## Protein VAC14 homolog (VAC14) in Sus scrofa

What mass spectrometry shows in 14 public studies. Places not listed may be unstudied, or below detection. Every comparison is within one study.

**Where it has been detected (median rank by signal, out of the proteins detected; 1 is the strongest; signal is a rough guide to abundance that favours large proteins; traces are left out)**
* caudate nucleus | #1400 of 5100 (1 study)
* cerebral cortex | #1500 of 4600 (1 study)
* kidney | #1500 of 3300 (1 study)
* granulosa cells | #1700 of 4300 (1 study)
* endometrium | #2000 of 5100 (1 study)
* pancreas | #2600 of 6500 (2 studies, 1800 to 3500)
* lung | #1800 of 2800 (2 studies, 480 to 3200)
* skeletal muscle | #2000 of 3000 (1 study)
* lung lower lobe | #2200 of 3200 (1 study)
* pancreatic ductal organoids | #4100 of 8300 (1 study)
* liver | #3400 of 5600 (1 study)
* lung | #3600 of 6100 (1 study)
* anterior pituitary cells | #3700 of 6400 (1 study)